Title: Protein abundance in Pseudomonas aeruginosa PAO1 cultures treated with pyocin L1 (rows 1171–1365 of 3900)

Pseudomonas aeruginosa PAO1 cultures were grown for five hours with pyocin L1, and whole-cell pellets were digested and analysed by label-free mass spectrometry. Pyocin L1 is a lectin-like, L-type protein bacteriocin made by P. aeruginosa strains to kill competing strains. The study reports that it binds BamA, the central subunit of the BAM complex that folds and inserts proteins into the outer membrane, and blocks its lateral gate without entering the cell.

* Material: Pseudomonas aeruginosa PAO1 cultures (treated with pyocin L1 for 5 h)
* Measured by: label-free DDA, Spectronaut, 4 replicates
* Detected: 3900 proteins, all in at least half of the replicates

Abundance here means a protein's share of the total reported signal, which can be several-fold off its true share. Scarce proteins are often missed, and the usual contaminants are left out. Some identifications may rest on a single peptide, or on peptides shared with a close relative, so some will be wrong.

rank	symbol	protein id	description	amount (%)
1171	PA2555	Q9I0S9	Probable AMP-binding enzyme	0.014
1172	PA3967	Q9HX49	Globin domain-containing protein	0.014
1173	PA0848	Q9I593	Probable alkyl hydroperoxide reductase	0.014
1174	gacA	Q51373	Response regulator GacA	0.014
1175	PA2491	Q9I0Z1	Probable oxidoreductase	0.014
1176	cysM	Q9I526	Cysteine synthase B	0.013
1177	glpK1	Q9HY41	Glycerol kinase 1	0.013
1178	pvdA	Q51548	L-ornithine N(5)-monooxygenase	0.013
1179	PA4715	Q9HV83	Probable aminotransferase	0.013
1180	sspA	Q9HVY7	Stringent starvation protein A	0.013
1181	PA3170	Q9HZ64	Amidohydrolase-related domain-containing protein	0.013
1182	PA0315	Q9I6H6	DUF4399 domain-containing protein	0.013
1183	PA4068	Q9HWW0	Probable epimerase	0.013
1184	rlmB	Q9HUM8	23S rRNA (guanosine-2'-O-)-methyltransferase RlmB	0.013
1185	rpmC	Q9HWE3	Large ribosomal subunit protein uL29	0.013
1186	PA4998	Q9HUG7	Toluene tolerance protein	0.013
1187	gltD	G3XD09	Glutamate synthase small chain	0.013
1188	PA4505	Q9HVR6	ABC-type dipeptide transporter	0.013
1189	gltB	Q9HUD5	Glutamate synthase large chain	0.013
1190	pssA	Q9HVA3	CDP-diacylglycerol--glycerol-3-phosphate 3-phosphatidyltransferase	0.013
1191	PA0587	Q9I5V0	UPF0229 protein PA0587	0.013
1192	ubiH	Q9HTW7	UbiH protein	0.013
1193	rbsK	Q9I2F4	Ribokinase	0.013
1194	PA1641	Q9I384	Lipoprotein	0.013
1195	PA2973	Q9HZN1	Probable peptidase	0.013
1196	ribF	Q9HVM3	Riboflavin biosynthesis protein	0.013
1197	PA1340	Q9I404	Amino acid ABC transporter membrane protein	0.013
1198	tolA	P50600	Tol-Pal system protein TolA	0.013
1199	PA4223	Q9HWG6	Probable ATP-binding component of ABC transporter	0.013
1200	PA5317	Q9HTN7	Probable binding protein component of ABC dipeptide transporter	0.013
1201	csaA	Q9HZ19	CsaA protein	0.013
1202	engB	Q9HT81	Probable GTP-binding protein EngB	0.013
1203	PA1551	Q9I3G6	Probable ferredoxin	0.013
1204	ccoO2	Q9I3G1	Cytochrome c oxidase, cbb3-type, CcoO subunit	0.013
1205	hutC	Q9HU78	Histidine utilization repressor	0.013
1206	lipA	Q9HX25	Lipoyl synthase	0.013
1207	coq7	Q9I5R6	3-demethoxyubiquinol 3-hydroxylase	0.013
1208	mrcB	G3XD31	Penicillin-binding protein 1B	0.013
1209	PA3896	Q9HXB7	Probable 2-hydroxyacid dehydrogenase	0.013
1210	hflD	Q9I0L1	High frequency lysogenization protein HflD homolog	0.013
1211	dnaE	Q9HXZ1	DNA polymerase III subunit alpha	0.013
1212	PA0961	Q9I4Z8	Probable cold-shock protein	0.013
1213	PA3908	Q9HXA5	Immunity protein 52 domain-containing protein	0.013
1214	napA	Q9I4G3	Periplasmic nitrate reductase	0.013
1215	PA4840	Q9HUX0	SUI1 domain-containing protein	0.013
1216	PA1206	Q9I4D2	DUF1857 family protein	0.013
1217	pppA	Q9I757	protein-serine/threonine phosphatase	0.013
1218	PA0371	Q9I6C3	Insulinase family protein	0.013
1219	pilR	Q00934	Response regulator protein PilR	0.013
1220	folC	Q9HZA8	Dihydrofolate synthase/folylpolyglutamate synthase	0.013
1221	fecA	Q9HXB2	Fe(III) dicitrate transport protein FecA	0.013
1222	PA2983	Q9HZM1	Probable tolQ-type transport protein	0.013
1223	PA2826	Q9I017	Glutathione peroxidase	0.013
1224	rpmI	Q9I0A1	Large ribosomal subunit protein bL35	0.013
1225	PA3021	Q9HZI5	Lysozyme inhibitor LprI-like N-terminal domain-containing protein	0.013
1226	PA3250	Q9HYZ0	ABC transporter substrate-binding protein	0.013
1227	PA0840	Q9I5A0	Probable oxidoreductase	0.013
1228	braE	P21628	High-affinity branched-chain amino acid transport system permease protein BraE	0.013
1229	cysQ	Q9HU14	3'(2'),5'-bisphosphate nucleotidase CysQ	0.013
1230	surE	Q9HY05	5'-nucleotidase SurE	0.013
1231	PA3768	Q9HXM7	Probable metallo-oxidoreductase	0.013
1232	PA1205	Q9I4D3	Putative quercetin 2,3-dioxygenase PA1205	0.013
1233	PA4122	Q9HWQ9	Fumarylacetoacetase-like C-terminal domain-containing protein	0.013
1234	PA3697	Q9HXU3	Flavohemoglobin expression-modulating QEGLA motif protein	0.012
1235	PA4851	Q9HUW2	Zinc finger/thioredoxin putative domain-containing protein	0.012
1236	prfC	Q9HXB0	Peptide chain release factor 3	0.012
1237	PA0586	Q9I5V1	SpoVR family protein	0.012
1238	tlpQ	Q9I0I4	Methyl-accepting chemotaxis protein TlpQ	0.012
1239	PA0305	Q9I6I6	Penicillin acylase family protein	0.012
1240	dnaB	Q9HUN3	Replicative DNA helicase	0.012
1241	PA2066	Q9I249	DUF218 domain-containing protein	0.012
1242	coaD	Q9I6D1	Phosphopantetheine adenylyltransferase	0.012
1243	PA1666	Q9I359	Type VI secretion system lipoprotein TssJ	0.012
1244	PA0418	Q9I695	Uncharacterized protein	0.012
1245	cmk	Q9HZ70	Cytidylate kinase	0.012
1246	PA0359	Q9I6D5	Multidrug transporter	0.012
1247	PA4633	Q9HVF8	Probable chemotaxis transducer	0.012
1248	ubiD	Q9HTV3	3-octaprenyl-4-hydroxybenzoate carboxy-lyase	0.012
1249	PA4657	Q9HVD5	Renalase	0.012
1250	PA2504	Q9I0X8	DUF2185 domain-containing protein	0.012
1251	atpB	Q9HT14	ATP synthase subunit a	0.012
1252	PA2665	Q9I0H3	Probable transcriptional regulator	0.012
1253	erpA	Q9I5Q6	Iron-sulfur cluster insertion protein ErpA	0.012
1254	opdC	Q9I6X0	Histidine porin OpdC	0.012
1255	PA2581	Q9I0Q5	Lipoprotein	0.012
1256	thrB	P29364	Homoserine kinase	0.012
1257	PA4222	Q9HWG7	Probable ATP-binding component of ABC transporter	0.012
1258	gntR	Q9I1F6	HTH-type transcriptional regulator GntR	0.012
1259	PA3081	Q9HZC7	DUF1329 domain-containing protein	0.012
1260	nadA	Q9I4W9	Quinolinate synthase	0.012
1261	PA2754	Q9I089	DUF883 domain-containing protein	0.012
1262	PA4502	Q9HVR9	Probable binding protein component of ABC transporter	0.012
1263	leuD	Q9HZA4	3-isopropylmalate dehydratase small subunit	0.012
1264	PA0171	Q9I6W1	ATP-binding protein	0.012
1265	pilE	G3XD43	Type IV pilus non-core minor pilin PilE	0.012
1266	truD	Q9HY04	tRNA pseudouridine synthase D	0.012
1267	hemA	P42807	Glutamyl-tRNA reductase	0.012
1268	PA1203	Q9I4D5	Peroxiredoxin	0.012
1269	PA2544	Q9I0U0	N-acetyltransferase domain-containing protein	0.012
1270	PA2529	Q9I0V4	TldD/PmbA family protein	0.012
1271	PA3925	G3XD40	Probable acyl-CoA thiolase	0.012
1272	wbpH	G3XD85	Probable glycosyltransferase WbpH	0.012
1273	PA5457	Q9HTB3	Class I SAM-dependent methyltransferase	0.012
1274	nusB	Q9HWX6	Transcription antitermination protein NusB	0.012
1275	PA3402	Q9HYK2	RND efflux pump membrane fusion protein barrel-sandwich domain-containing protein	0.012
1276	sltB1	Q9HX24	Soluble lytic transglycosylase B	0.012
1277	PA1047	Q9I4S7	Probable esterase	0.012
1278	PA4960	Q9HUK5	Phosphoserine phosphatase	0.012
1279	PA5231	Q9HTV9	Probable ATP-binding/permease fusion ABC transporter	0.012
1280	algW	Q9HVX1	Probable periplasmic serine endoprotease DegP-like	0.012
1281	hflX	Q9HUM1	GTPase HflX	0.012
1282	dauB	Q9HXE4	NAD(P)H-dependent anabolic L-arginine dehydrogenase DauB	0.012
1283	rpiA	Q9I6G1	Ribose-5-phosphate isomerase A	0.012
1284	pilT	P24559	Type IV pilus retractation ATPase PilT	0.012
1285	PA3340	Q9HYQ5	Pilus assembly protein FimV	0.012
1286	PA1160	Q9I4H7	Uncharacterized protein	0.012
1287	gloB	Q9I2T1	Hydroxyacylglutathione hydrolase	0.012
1288	PA4035	Q9HWZ2	FecR protein domain-containing protein	0.012
1289	PA2972	Q9HZN2	7-methyl-GTP pyrophosphatase	0.012
1290	trmJ	Q9HXI5	tRNA (cytidine/uridine-2'-O-)-methyltransferase TrmJ	0.012
1291	fliA	P29248	RNA polymerase sigma factor FliA	0.012
1292	rlpA	Q9X6V6	Endolytic peptidoglycan transglycosylase RlpA	0.012
1293	pdxY	Q9HT57	Pyridoxal kinase PdxY	0.012
1294	lptC	Q9HVV8	Lipopolysaccharide export system protein LptC	0.012
1295	PA4115	Q9HWR5	AMP nucleosidase	0.012
1296	hutG	Q9HU92	N-formylglutamate deformylase	0.012
1297	PA2551	Q9I0T3	Probable transcriptional regulator	0.012
1298	PA2734	Q9I0A8	Restriction endonuclease subunit S	0.012
1299	PA4606	Q9HVI3	CstA N-terminal domain-containing protein	0.012
1300	lolA	Q9I0M4	Outer-membrane lipoprotein carrier protein	0.012
1301	PA2841	Q9I002	Probable enoyl-CoA hydratase/isomerase	0.012
1302	PA4154	Q9HWM7	SH3b domain-containing protein	0.012
1303	PA1228	Q9I4B0	Uncharacterized protein	0.012
1304	cheB2	Q9I6V9	Protein-glutamate methylesterase/protein-glutamine glutaminase 2	0.012
1305	fimL	Q9I2S3	Scaffold protein FimL	0.012
1306	PA1307	Q9I437	Glutamine amidotransferase type-2 domain-containing protein	0.012
1307	nfuA	Q9I2P8	Fe/S biogenesis protein NfuA	0.012
1308	fadH1	Q9HZB6	2,4-dienoyl-CoA reductase FadH1	0.012
1309	amgK	Q9I5U1	N-acetylmuramate/N-acetylglucosamine kinase	0.012
1310	erdR	Q9HY22	Response regulator ErdR	0.012
1311	PA2798	Q9I045	Probable two-component response regulator	0.012
1312	tolR	P50599	Tol-Pal system protein TolR	0.012
1313	PA4458	Q9HVV9	3-deoxy-D-manno-octulosonate 8-phosphate phosphatase KdsC	0.012
1314	PA2379	Q9I1A0	Probable oxidoreductase	0.011
1315	kdsA	Q9ZFK4	2-dehydro-3-deoxyphosphooctonate aldolase	0.011
1316	PA3849	Q9HXF7	Nucleoid-associated protein PA3849	0.011
1317	ohr	Q9HZZ3	Organic hydroperoxide resistance protein	0.011
1318	lexA	P37452	LexA repressor	0.011
1319	PA3730	Q9HXR2	DUF1449 family protein	0.011
1320	PA3858	Q9HXE8	Probable amino acid-binding protein	0.011
1321	PA0370	Q9I6C4	Ribosomal RNA small subunit methyltransferase D	0.011
1322	PA2982	Q9HZM2	Biopolymer transporter ExbD	0.011
1323	msbA	Q9HUG8	ATP-dependent lipid A-core flippase	0.011
1324	PA3017	Q9HZI9	Universal stress protein	0.011
1325	fadD2	Q9HYU3	Long-chain-fatty-acid--CoA ligase	0.011
1326	PA5313	Q9HTP1	Probable pyridoxal-dependent aminotransferase	0.011
1327	arnA	Q9HY63	Bifunctional polymyxin resistance protein ArnA	0.011
1328	PA5340	Q9HTL8	Lipoprotein	0.011
1329	ubiB	Q9HUB8	Probable protein kinase UbiB	0.011
1330	PA5396	Q9HTG8	Membrane dipeptidase	0.011
1331	PA0804	Q9I5D4	Probable oxidoreductase	0.011
1332	PA1304	Q9I440	Probable oligopeptidase	0.011
1333	PA1043	Q9I4T1	Collagen-like protein	0.011
1334	phzA1	Q9HWH1	Phenazine biosynthesis protein PhzA1	0.011
1335	PA0419	Q9I694	Ribosomal RNA small subunit methyltransferase E	0.011
1336	PA4292	Q9HWA8	Phosphate transporter	0.011
1337	PA1821	Q9I2S4	Probable enoyl-CoA hydratase/isomerase	0.011
1338	PA2660	Q9I0H8	Patatin-like phospholipase family protein	0.011
1339	PA2762	Q9I081	(S)-ureidoglycine aminohydrolase cupin domain-containing protein	0.011
1340	PA1837	Q9I2Q8	DUF934 domain-containing protein	0.011
1341	braG	P21630	High-affinity branched-chain amino acid transport ATP-binding protein BraG	0.011
1342	PA5506	Q9HT67	HTH rpiR-type domain-containing protein	0.011
1343	rnd	Q9I450	Ribonuclease D	0.011
1344	PA1521	Q9I3J2	Guanine deaminase	0.011
1345	zapE	Q9HVX7	Cell division protein ZapE	0.011
1346	recR	Q9I3H9	Recombination protein RecR	0.011
1347	pheC	Q01269	Cyclohexadienyl dehydratase	0.011
1348	PA5210	Q9HTY0	Probable secretion pathway ATPase	0.011
1349	PA0856	Q9I585	DUF2059 domain-containing protein	0.011
1350	PA1807	Q9I2T7	Probable ATP-binding component of ABC transporter	0.011
1351	truA	O87016	tRNA pseudouridine synthase A	0.011
1352	fdxA	Q9HY07	Ferredoxin 1	0.011
1353	aspP	Q9HUJ4	ADP-ribose pyrophosphatase	0.011
1354	PA3270	Q9HYX1	N-acetyltransferase domain-containing protein	0.011
1355	PA3240	Q9HZ00	Putative quercetin 2,3-dioxygenase PA3240	0.011
1356	bdhA	Q9I2A6	3-hydroxybutyrate dehydrogenase	0.011
1357	PA1665	Q9I360	FHA domain-containing protein	0.011
1358	rph	P50597	Ribonuclease PH	0.011
1359	PA3891	Q9HXC2	Quaternary amine transport ATP-binding protein	0.011
1360	PA3859	Q9HXE7	Carboxylesterase	0.011
1361	glyA1	Q9HTE9	Serine hydroxymethyltransferase 1	0.011
1362	wbpK	Q9HZ81	Probable NAD-dependent epimerase/dehydratase WbpK	0.011
1363	mltG	Q9HZN7	Endolytic murein transglycosylase	0.011
1364	ptxS	G3XD97	HTH-type transcriptional regulator PtxS	0.011
1365	PA3093	Q9HZB5	CN hydrolase domain-containing protein	0.011